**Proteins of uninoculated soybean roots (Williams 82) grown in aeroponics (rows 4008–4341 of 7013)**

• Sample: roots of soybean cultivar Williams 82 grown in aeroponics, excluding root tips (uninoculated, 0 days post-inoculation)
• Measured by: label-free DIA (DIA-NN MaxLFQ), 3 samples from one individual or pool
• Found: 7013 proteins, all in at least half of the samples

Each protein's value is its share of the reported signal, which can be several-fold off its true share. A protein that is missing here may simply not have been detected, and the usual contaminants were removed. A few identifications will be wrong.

4008. LOC100775670, CS domain-containing protein	32 ppm
4009. I1KFH0, Replication factor C subunit 1	32 ppm
4010. LOC100803981, C3H1-type domain-containing protein	32 ppm
4011. LOC100800639, Conserved oligomeric Golgi complex subunit 2	32 ppm
4012. A0A0R4J2N8, Fe2OG dioxygenase domain-containing protein	32 ppm
4013. LOC100785795, Altered inheritance of mitochondria protein 32	32 ppm
4014. LOC100819486, Eukaryotic translation initiation factor 3 subunit I	32 ppm
4015. GLYMA_04G090300, Phosphoglycerate mutase-like protein 1	32 ppm
4016. LOC100819675, Pectinesterase inhibitor domain-containing protein	32 ppm
4017. LOC100800909, ENTH domain-containing protein	32 ppm
4018. LOC100785066, Actin-related protein 4	32 ppm
4019. I1NJ62, Serine aminopeptidase S33 domain-containing protein	32 ppm
4020. LOC100785543, Cleavage/polyadenylation specificity factor A subunit C-terminal domain-containing protein	32 ppm
4021. LOC100785660, Lysine--tRNA ligase	32 ppm
4022. LOC100794395, sphinganine-1-phosphate aldolase	32 ppm
4023. LOC100791616, Crooked neck protein	32 ppm
4024. LOC100807128, Beta-glucosidase	32 ppm
4025. LOC100803230, Galactokinase	32 ppm
4026. LOC100814352, WBb225L1.10 protein	32 ppm
4027. GLYMA_12G078400, DNA damage-binding protein 1	32 ppm
4028. LOC100788132, Protein SCAI	32 ppm
4029. LOC100783508, Cell division cycle protein 48 homolog	32 ppm
4030. GLYMA_19G167600, Acid phosphatase	31 ppm
4031. GLYMA_09G102400, Bet v I/Major latex protein domain-containing protein	31 ppm
4032. LOC100820521, GrpE protein homolog	31 ppm
4033. GLYMA_01G159000, Rab escort protein 1	31 ppm
4034. GLYMA_01G144800, Peptidyl-prolyl cis-trans isomerase	31 ppm
4035. GLYMA_19G243300, ER membrane protein complex subunit 2	31 ppm
4036. I1LAT2, DUF7705 domain-containing protein	31 ppm
4037. GLYMA_07G006800, Lipoxygenase domain-containing protein	31 ppm
4038. LOC100500657, Caffeoyl-CoA O-methyltransferase	31 ppm, found in 2 of 3
4039. LOC100790414, Uncharacterized protein	31 ppm
4040. GLYMA_10G067900, IQ domain-containing protein IQM3	31 ppm
4041. GLYMA_19G072100, Proteasome subunit alpha type	31 ppm
4042. LOC100808163, Peptidase A1 domain-containing protein	31 ppm
4043. LOC100500491, AB hydrolase-1 domain-containing protein	31 ppm
4044. LOC100784293, histidinol-phosphate transaminase	31 ppm
4045. LOC100791893, PCI domain-containing protein	31 ppm
4046. LOC100778482, Xyloglucan endotransglucosylase/hydrolase	31 ppm
4047. LOC100803423, Glycosyltransferase	31 ppm
4048. LOC100778096, Reticulon-like protein	31 ppm
4049. LOC100779789, Cytochrome P450	31 ppm
4050. LOC100804982, Band 7 domain-containing protein	31 ppm
4051. LOC100800857, Phospholipid:diacylglycerol acyltransferase	31 ppm
4052. GLYMA_05G003500, BIG2 domain-containing protein	31 ppm
4053. LOC100783738, NADPH:adrenodoxin oxidoreductase, mitochondrial	31 ppm
4054. LOC100786604, Uncharacterized protein	31 ppm
4055. GLYMA_06G098000, Uncharacterized protein	31 ppm
4056. GLYMA_08G178900, CG-1 domain-containing protein	31 ppm
4057. LOC100818067, 4-hydroxy-3-methylbut-2-enyl diphosphate reductase	31 ppm
4058. I1L3L5, Uncharacterized protein	31 ppm
4059. LOC100500361, glutathione transferase	31 ppm
4060. LOC100776502, Zeta-carotene desaturase	31 ppm
4061. GLYMA_18G049100, Bis(5'-adenosyl)-triphosphatase	31 ppm
4062. GLYMA_02G007700, Protein translocase subunit SecA	31 ppm
4063. GLYMA_01G008600, SKI-interacting protein SKIP SNW domain-containing protein	31 ppm
4064. GLYMA_19G182300, Phenylalanine ammonia-lyase	31 ppm
4065. GLYMA_01G193600, Calcium-transporting ATPase	31 ppm
4066. LOC100815708, Peroxidase	31 ppm
4067. LOC100777761, Fe2OG dioxygenase domain-containing protein	31 ppm
4068. LOC100796541, Glucose-6-phosphate 1-dehydrogenase	31 ppm
4069. LOC100776839, CG-1 domain-containing protein	31 ppm
4070. LOC100779608, TOG domain-containing protein	31 ppm
4071. C6T008, BOS complex subunit TMEM147	31 ppm
4072. C6SVZ6, Bifunctional inhibitor/plant lipid transfer protein/seed storage helical domain-containing protein	31 ppm
4073. LOC100777002, Cleavage and polyadenylation specificity factor subunit 2	31 ppm
4074. LOC100815413, Subtilisin-like protease	31 ppm
4075. C6TJ58, MIR domain-containing protein	31 ppm
4076. A0A0R0JYQ9, Adenylyl-sulfate kinase	31 ppm
4077. LOC100802877, RRM domain-containing protein	31 ppm
4078. GLYMA_02G085600, DC1 domain-containing protein	31 ppm
4079. K7M844, PX domain-containing protein	31 ppm
4080. A0A0R0K633, Peptidase A1 domain-containing protein	31 ppm
4081. LOC100806909, Uncharacterized protein	31 ppm
4082. LOC100780417, Complex III subunit 9	31 ppm
4083. LOC100807065, Biotin carboxyl carrier protein of acetyl-CoA carboxylase	31 ppm
4084. eIF4E1, Eukaryotic translation initiation factor 4E-1	31 ppm
4085. LOC100805813, V-type proton ATPase subunit a	31 ppm
4086. LOC100527246, 60S ribosomal protein L27	31 ppm
4087. LOC100789047, Mechanosensitive ion channel MscS domain-containing protein	31 ppm
4088. LOC100790902, Cytochrome P450 71D8	31 ppm
4089. LOC100807894, PP2A regulatory subunit TAP46	31 ppm
4090. LOC100306112, Sm domain-containing protein	31 ppm
4091. LOC100783376, C3H-type 1 Zn transcription factor	31 ppm
4092. LOC100806173, AT-hook motif nuclear-localized protein	31 ppm
4093. LOC100775744, Gamma-glutamylcyclotransferase family protein	31 ppm
4094. LOC100810545, DNA helicase	31 ppm
4095. CYP72A67, Cytochrome P450 monooxygenase	30 ppm
4096. I1JUX8, Malic enzyme	30 ppm
4097. GLYMA_05G221600, ABC transporter domain-containing protein	30 ppm
4098. RIN4a, RIN4a protein	30 ppm
4099. GLYMA_14G140400, Two-on-two hemoglobin-3	30 ppm
4100. I1M5F6, ATP-dependent 6-phosphofructokinase	30 ppm
4101. A0A0R0GL93, non-specific serine/threonine protein kinase	30 ppm
4102. I1LTJ1, Protein kinase domain-containing protein	30 ppm
4103. GLYMA_20G141900, Dolichyl-diphosphooligosaccharide--protein glycosyltransferase subunit 3B	30 ppm
4104. GLYMA_19G030800, Uncharacterized protein	30 ppm
4105. LOC100814116, Thioredoxin domain-containing protein	30 ppm
4106. NHX1, Sodium/hydrogen exchanger	30 ppm
4107. A0A0R0GC70, protein-serine/threonine phosphatase	30 ppm
4108. GLYMA_10G014900, CTP synthase	30 ppm
4109. GLYMA_04G174800, Plasma membrane ATPase	30 ppm
4110. LOC100819540, Protein kinase domain-containing protein	30 ppm
4111. GLYMA_09G082900, Glycosyltransferase	30 ppm
4112. A0A0R0JWC4, Splicing factor U2af large subunit	30 ppm
4113. LOC100809535, Aminoacyl-transfer RNA synthetases class-II family profile domain-containing protein	30 ppm
4114. LOC102669253, C3H1-type domain-containing protein	30 ppm
4115. SPY1, Probable UDP-N-acetylglucosamine--peptide N-acetylglucosaminyltransferase SPINDLY	30 ppm
4116. LOC100797118, CSC1-like protein ERD4	30 ppm
4117. LOC100796207, Leucine-rich repeat-containing N-terminal plant-type domain-containing protein	30 ppm
4118. LOC100781426, J domain-containing protein	30 ppm
4119. GLYMA_08G067600, Isochorismatase-like domain-containing protein	30 ppm
4120. A0A0R0EZ62, Reticulon-like protein	30 ppm
4121. LOC100792131, Transglutaminase-like domain-containing protein	30 ppm
4122. LOC100775954, PB1 domain-containing protein	30 ppm
4123. K7KHH1, CCHC-type domain-containing protein	30 ppm
4124. A0A0R0I4D9, Metaxin	30 ppm
4125. LOC100813613, Import inner membrane translocase subunit	30 ppm
4126. LOC100818705, S-acyltransferase	30 ppm
4127. GLYMA_06G284800, Aminotransferase-like plant mobile domain-containing protein	30 ppm
4128. A0A0R0EFQ6, Peptidase A1 domain-containing protein	30 ppm
4129. I1JIW7, Uncharacterized protein	30 ppm
4130. K7LEU7, protein-serine/threonine phosphatase	30 ppm
4131. GLYMA_05G148000, Stress-associated endoplasmic reticulum protein	30 ppm
4132. C6SXC9, Prefoldin subunit 4	30 ppm
4133. LOC100789286, SIT4 phosphatase-associated family protein	30 ppm
4134. LOC100812082, Peroxidase	30 ppm
4135. Ahas4, Acetolactate synthase	30 ppm
4136. LOC100775929, ABC1 atypical kinase-like domain-containing protein	30 ppm
4137. LOC100781587, C2 domain-containing protein	30 ppm
4138. GLYMA_14G018300, Microtubule-associated protein MAP65-1a	30 ppm
4139. LOC100784929, Phosphatidic acid phosphatase type 2/haloperoxidase domain-containing protein	30 ppm
4140. LOC100777426, Glycosyltransferase	30 ppm
4141. LOC100809122, tRNA (guanine-N(7)-)-methyltransferase non-catalytic subunit	30 ppm
4142. I1J6P4, Ribosome biogenesis protein WDR12 homolog	30 ppm
4143. GLYMA_08G256600, allene-oxide cyclase	30 ppm
4144. GLYMA_20G208500, EF-hand domain-containing protein	30 ppm
4145. LOC100816038, argininosuccinate synthase	30 ppm
4146. LOC100806865, ABC transporter domain-containing protein	30 ppm
4147. LOC100817506, RNA helicase	30 ppm
4148. LOC100818593, 3-deoxy-manno-octulosonate cytidylyltransferase	30 ppm
4149. LOC100790946, THO complex subunit 2	30 ppm
4150. LOC100780296, STI1 domain-containing protein	30 ppm
4151. PDH1, Prephenate dehydrogenase 2	30 ppm
4152. A0A0R0EJ07, glutamate synthase (NADH)	30 ppm
4153. LOC100802805, Eukaryotic translation initiation factor 3 subunit D	30 ppm
4154. GLYMA_03G004800, Uncharacterized protein	30 ppm
4155. LOC100784739, RNA helicase	30 ppm
4156. LOC100780473, NAD(+) diphosphatase	30 ppm
4157. LOC100800401, Heat shock factor binding protein	30 ppm
4158. LOC100818132, Coatomer subunit beta'	30 ppm
4159. GLYMA_16G200200, Hydroxymethylglutaryl-CoA synthase	30 ppm
4160. GLYMA_09G009300, Mitochondrial pyruvate carrier	30 ppm
4161. C6SZ88, Translocon-associated protein subunit beta	29 ppm
4162. LOC100780164, ATP-dependent 6-phosphofructokinase	29 ppm
4163. LOC100805156, CTLH domain-containing protein	29 ppm
4164. LOC100776931, Carbamoyl-phosphate synthase small subunit N-terminal domain-containing protein	29 ppm
4165. LOC100817607, phosphoribosylformylglycinamidine cyclo-ligase	29 ppm
4166. A0A0R0K0I4, glucan endo-1,3-beta-D-glucosidase	29 ppm
4167. GLYMA_15G238200, Annexin	29 ppm
4168. I1LA12, RIN4 pathogenic type III effector avirulence factor Avr cleavage site domain-containing protein	29 ppm
4169. LOC100812336, Laccase	29 ppm
4170. LOC100803329, Nas2 N-terminal domain-containing protein	29 ppm
4171. LOC100819819, AAA+ ATPase domain-containing protein	29 ppm
4172. LOC100306214, C2 domain-containing protein	29 ppm
4173. LOC100805927, Peptidase A1 domain-containing protein	29 ppm
4174. GSTU8, glutathione transferase	29 ppm
4175. LOC100813242, Protein kinase domain-containing protein	29 ppm
4176. A0A0R4J3Y5, RNA helicase	29 ppm
4177. GLYMA_05G198300, Calcium-dependent protein kinase SK5	29 ppm
4178. LOC100805630, Pathogenesis-related protein	29 ppm
4179. GLYMA_04G215400, TLDc domain-containing protein	29 ppm
4180. I1NIH1, Protein kinase domain-containing protein	29 ppm
4181. LOC100786364, Amidohydrolase 3 domain-containing protein	29 ppm
4182. A0A0R0IEK0, Enoyl reductase (ER) domain-containing protein	29 ppm
4183. GLYMA_13G331300, Malectin-like domain-containing protein	29 ppm
4184. HAL3A, Phosphopantothenoylcysteine decarboxylase HAL3a	29 ppm
4185. LOC102667962, Elongation factor Tu	29 ppm
4186. LOC100800847, alpha,alpha-trehalose-phosphate synthase (UDP-forming)	29 ppm
4187. LOC100527447, Disease-resistance protein	29 ppm
4188. LOC100807708, ER membrane protein complex subunit 1	29 ppm
4189. LOC100809001, Rab-GAP TBC domain-containing protein	29 ppm
4190. LOC100778814, SEC7 domain-containing protein	29 ppm
4191. A0A0R0GZP2, Uncharacterized protein	29 ppm
4192. SGF14n, SGF14n	29 ppm
4193. LOC100810160, non-specific serine/threonine protein kinase	29 ppm
4194. LOC100783747, Late embryogenesis abundant protein LEA-2 subgroup domain-containing protein	29 ppm
4195. LOC100792737, Probable 6-phosphogluconolactonase	29 ppm
4196. LOC100802512, Replication protein A C-terminal domain-containing protein	29 ppm
4197. LOC100784003, Phosphatidylinositol-3,4,5-trisphosphate 3-phosphatase	29 ppm
4198. HDA16, Histone deacetylase	29 ppm
4199. LOC100808598, SAM-dependent MTase RsmB/NOP-type domain-containing protein	29 ppm
4200. LOC100781618, anthranilate synthase	29 ppm
4201. GLYMA_08G123500, Protein kinase domain-containing protein	29 ppm
4202. LOC100805734, RING-type domain-containing protein	29 ppm
4203. LOC100805259, J domain-containing protein	29 ppm
4204. LOC100791976, Major facilitator superfamily (MFS) profile domain-containing protein	29 ppm
4205. LOC100811639, DNA replication licensing factor MCM7	29 ppm
4206. LOC100781403, Transmembrane 9 superfamily member	29 ppm
4207. A0A0R0IPI9, ABC-type xenobiotic transporter	29 ppm
4208. C6TKG9, Metallo-beta-lactamase domain-containing protein	29 ppm
4209. GLYMA_08G285300, Pectate lyase superfamily protein domain-containing protein	29 ppm
4210. A0A0R0EYQ2, FHA domain-containing protein	29 ppm
4211. LOC100813987, Exocyst subunit Exo70 family protein	29 ppm
4212. LOC102660477, Isomerase BH0283	29 ppm
4213. LOC100817922, Glutamine synthetase	29 ppm
4214. GLYMA_04G190700, Vignain	29 ppm
4215. LOC100798994, PPC domain-containing protein	29 ppm
4216. LOC100820237, Uncharacterized protein	29 ppm
4217. LOC100794754, STAS domain-containing protein	29 ppm
4218. GLYMA_02G307500, Uncharacterized protein	29 ppm
4219. A0A0R0E387, Protein kinase domain-containing protein	29 ppm
4220. A0A0R0HT24, Eukaryotic translation initiation factor isoform 4E	29 ppm
4221. GLYMA_06G126000, RRM domain-containing protein	29 ppm
4222. LOC100306280, Thioredoxin	29 ppm
4223. LOC100809851, tRNA-binding domain-containing protein	29 ppm
4224. GLYMA_04G021300, Thioredoxin-like fold domain-containing protein	29 ppm
4225. GLYMA_02G047000, Rhodanese domain-containing protein	29 ppm
4226. LOC100806600, Methyltransferase	29 ppm
4227. I1KHR3, SS18 N-terminal domain-containing protein	29 ppm
4228. LOC100810440, C3H1-type domain-containing protein	29 ppm
4229. LOC100813795, Vacuolar protein sorting-associated protein 26A	29 ppm
4230. I1LXA8, Transcriptional corepressor SEUSS	29 ppm
4231. GLYMA_05G222900, Aminopeptidase P N-terminal domain-containing protein	29 ppm
4232. LOC100804606, Uncharacterized protein	29 ppm
4233. LOC100788868, NAD(P)H dehydrogenase (quinone)	29 ppm
4234. LOC100808644, GB1/RHD3-type G domain-containing protein	29 ppm
4235. LOC100778481, Mitochondrial ATP synthase 6 kDa subunit	29 ppm
4236. LOC100795128, Glycosyltransferase	29 ppm
4237. DGK3, Diacylglycerol kinase	29 ppm
4238. GLYMA_15G126200, Uncharacterized protein	29 ppm
4239. LOC100818973, N-acetyltransferase domain-containing protein	29 ppm
4240. GLYMA_18G294600, Wall-associated receptor kinase C-terminal domain-containing protein	29 ppm
4241. LOC100305693, MOB kinase activator-like 1A	29 ppm
4242. A0A0R0F413, Uncharacterized protein	29 ppm
4243. LOC100804895, AMP-dependent synthetase/ligase domain-containing protein	29 ppm
4244. LOC100805357, mannan endo-1,4-beta-mannosidase	29 ppm
4245. I1JQ15, Uncharacterized protein	29 ppm
4246. A0A0R0FZI3, AB hydrolase-1 domain-containing protein	29 ppm
4247. A0A0R0FFK8, PPM-type phosphatase domain-containing protein	28 ppm
4248. CRK71, Uncharacterized protein	28 ppm
4249. GLYMA_06G013800, 1-phosphatidylinositol 4-kinase	28 ppm
4250. LOC100811503, DExH-box ATP-dependent RNA helicase DExH14	28 ppm
4251. LOC100779772, Survival protein SurE-like phosphatase/nucleotidase domain-containing protein	28 ppm
4252. LOC100810841, BZIP domain-containing protein	28 ppm
4253. LOC100807463, Serine aminopeptidase S33 domain-containing protein	28 ppm
4254. LOC100817808, Phosphoglycerate mutase-like protein 1	28 ppm
4255. I1J5Z1, CobW C-terminal domain-containing protein	28 ppm
4256. LOC100797586, RING-type domain-containing protein	28 ppm
4257. GLYMA_03G151500, Glutathione peroxidase	28 ppm
4258. LOC102667678, AT-hook motif nuclear-localized protein	28 ppm
4259. GLYMA_03G062800, CBM20 domain-containing protein	28 ppm
4260. I1L397, Protein phosphatase inhibitor 2	28 ppm
4261. LOC100806530, Alpha/beta hydrolase fold-3 domain-containing protein	28 ppm
4262. GLYMA_07G084300, cyclin-dependent kinase	28 ppm
4263. K7K4Q9, Nuclear envelope integral membrane protein 1	28 ppm
4264. GLYMA_01G162000, RRM domain-containing protein	28 ppm
4265. LOC100808736, Methionine gamma lyase 1	28 ppm
4266. I1JRV0, RRM domain-containing protein	28 ppm
4267. LOC100801722, PPM-type phosphatase domain-containing protein	28 ppm
4268. K7KMG7, Heparanase-like protein 1	28 ppm
4269. LOC100803451, Uncharacterized protein	28 ppm
4270. K7KAB4, Tyrosine--tRNA ligase	28 ppm
4271. LOC100800885, 2,4-dienoyl-CoA reductase [(3E)-enoyl-CoA-producing]	28 ppm
4272. A0A0R0G729, SSD domain-containing protein	28 ppm
4273. GLYMA_07G253200, procollagen-proline 4-dioxygenase	28 ppm
4274. LOC100791104, Protein ABCI7, chloroplastic	28 ppm
4275. LOC100305735, Pyrrolidone-carboxylate peptidase	28 ppm
4276. GLYMA_20G071200, ubiquitinyl hydrolase 1	28 ppm
4277. LOC100800877, RRM domain-containing protein	28 ppm
4278. LOC100817766, Thioredoxin domain-containing protein	28 ppm
4279. LOC100801853, Nucleoporin Nup88	28 ppm
4280. LOC100808294, Root cap	28 ppm
4281. I1JQF9, RRM domain-containing protein	28 ppm
4282. D14, Alpha/beta hydroxylase D14	28 ppm
4283. GLYMA_16G175200, Glycosyltransferase	28 ppm
4284. SEOp, Sieve element occlusion p	28 ppm
4285. LOC100807421, Peroxidase	28 ppm
4286. K7M8D7, C2H2-type domain-containing protein	28 ppm
4287. K7MTK1, V-SNARE coiled-coil homology domain-containing protein	28 ppm
4288. GLYMA_04G221900, S1 motif domain-containing protein	28 ppm
4289. LOC100780373, HMA domain-containing protein	28 ppm
4290. CCR, NAD-dependent epimerase/dehydratase domain-containing protein	28 ppm
4291. LOC100816589, Protein CROWDED NUCLEI 2	28 ppm
4292. GLYMA_04G202600, Succinate dehydrogenase assembly factor 2, mitochondrial	28 ppm
4293. LOC100785694, RNA helicase	28 ppm
4294. LOC100803441, GYF domain-containing protein	28 ppm
4295. LOC100800873, non-specific serine/threonine protein kinase	28 ppm
4296. LOC100780014, non-specific serine/threonine protein kinase	28 ppm, found in 2 of 3
4297. LOC100790626, Large ribosomal subunit protein bL12 C-terminal domain-containing protein	28 ppm
4298. GLYMA_02G146600, NF-kappa-B-activating protein C-terminal domain-containing protein	28 ppm
4299. GLYMA_11G145600, Uncharacterized protein	28 ppm
4300. LOC100793234, Uncharacterized protein	28 ppm
4301. A0A0R0GZ30, Ribosomal protein L37	28 ppm
4302. LOC100815354, Uncharacterized protein	28 ppm
4303. GLYMA_19G111600, Tr-type G domain-containing protein	28 ppm
4304. PAP, Purple acid phosphatase	28 ppm
4305. K7KIF0, Tudor domain-containing protein	28 ppm
4306. GLYMA_12G021100, hydroxymethylbilane synthase	28 ppm
4307. ALDH5F1, Succinate-semialdehyde dehydrogenase	28 ppm
4308. GLYMA_11G090100, Conserved oligomeric Golgi complex subunit 6	28 ppm
4309. LOC100783820, COBRA-like protein	28 ppm
4310. LOC100782335, Anthocyanin acyltransferase	28 ppm
4311. LOC100800911, Caffeoyl-CoA O-methyltransferase	28 ppm
4312. LOC100786660, BURP domain-containing protein	28 ppm
4313. I1LYC0, glucan endo-1,3-beta-D-glucosidase	28 ppm
4314. LOC100783091, Amine oxidase	28 ppm
4315. GLYMA_14G062100, Coronatine-insensitive protein 1	28 ppm
4316. GLYMA_19G182400, Adenosine kinase	28 ppm
4317. A0A0R0JFC7, LysM domain-containing protein	28 ppm
4318. I1MWG7, C2H2-type domain-containing protein	28 ppm
4319. LOC100806168, Carbamoyl-phosphate synthase small subunit N-terminal domain-containing protein	28 ppm
4320. LOC100812310, RPW8 domain-containing protein	28 ppm
4321. GLYMA_20G144000, Phytocyanin domain-containing protein	28 ppm
4322. I1JSB3, EF-hand domain-containing protein	28 ppm
4323. LOC100775240, ethanolamine-phosphate cytidylyltransferase	28 ppm
4324. LOC100778595, RRM domain-containing protein	28 ppm
4325. A0A0R0EKS6, Cytidyltransferase-like domain-containing protein	28 ppm
4326. GLYMA_12G090500, F1F0-ATPase inhibitor protein	28 ppm
4327. A0A0R0JGD0, Dehydrogenase/reductase SDR family member on chromosome X	28 ppm
4328. LOC100788964, Beta-catenin-like protein 1 N-terminal domain-containing protein	28 ppm
4329. I1JDN7, dolichyl-phosphate beta-glucosyltransferase	28 ppm
4330. LOC100808731, Proteasome subunit alpha type	28 ppm
4331. K7LF69, START domain-containing protein	28 ppm
4332. LOC100784551, Sec23/Sec24 trunk domain-containing protein	28 ppm
4333. A0A0R0F6A4, CRAL-TRIO domain-containing protein	28 ppm
4334. LOC100797299, Chorismate mutase	28 ppm
4335. I1LC87, Plastid developmental protein DAG	28 ppm
4336. LOC100818305, UDENN domain-containing protein	28 ppm
4337. LOC100778436, RNA helicase	28 ppm
4338. LOC100815033, Tobamovirus multiplication protein 2A	28 ppm
4339. SOS1, Na+/H+ antiporter	28 ppm
4340. LOC100787331, Fe2OG dioxygenase domain-containing protein	28 ppm
4341. LOC100802610, PCI domain-containing protein	28 ppm